Cracr2a, EF-hand calcium-binding domain-containing protein 4B in Mus musculus [Q3UP38]

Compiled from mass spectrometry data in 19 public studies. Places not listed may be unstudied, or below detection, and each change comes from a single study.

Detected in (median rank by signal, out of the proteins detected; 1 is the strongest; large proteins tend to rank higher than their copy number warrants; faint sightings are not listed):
saliva	rank 620 of 2200 (1 study)
distal colon	rank 1300 of 6000 (1 study)
proximal colon	rank 1400 of 5900 (1 study)
sublingual gland	rank 1400 of 3900 (1 study)
submandibular gland	rank 1500 of 3900 (1 study)
ileum	rank 1900 of 6100 (1 study)
pancreas	rank 2500 of 7400 (2 studies, 1600 to 3400)
gonadal white adipocytes	rank 2800 of 7600 (1 study)
intestinal crypts	rank 2500 of 4100 (1 study)
Paneth cells	rank 2700 of 4600 (1 study)
Paneth cells (Mus musculus with Salmonella enterica)	rank 2700 of 4600 (1 study)
mast cells	rank 3300 of 6600 (1 study)
bone marrow neutrophils	rank 2700 of 4200 (1 study)
large intestine	rank 3700 of 7300 (1 study)
forearm bone	rank 3900 of 6400 (1 study)
pelvis	rank 3900 of 6100 (1 study)
femur	rank 4100 of 6200 (1 study)
intestinal epithelial cells	rank 4800 of 7300 (1 study)
colon epithelial cells	rank 5000 of 7300 (2 studies, 4700 to 5400)

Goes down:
Compound 27 Elovl1 inhibitor (7 days) vs vehicle, in membrane fraction of bone marrow cells from INR leukemic mice co-cultured with bone marrow endothelial cells: 1.6× (n=3)
CD3/CD28 stimulation for 48 h vs not stimulated, Foxk1 knockout, in CD8+ T cells from wild-type mice: 2.3× (n=4)
wild-type Citrobacter rodentium infection vs uninfected, in intestinal epithelial cells isolated from the colon of mice: 1.3× (n=2)
cerulein-induced acute pancreatitis vs sham, in pancreas of mice: 2× (n=6)
dietary restriction vs ad libitum feeding, in small intestinal crypts of young mice: 5.3× (n=4)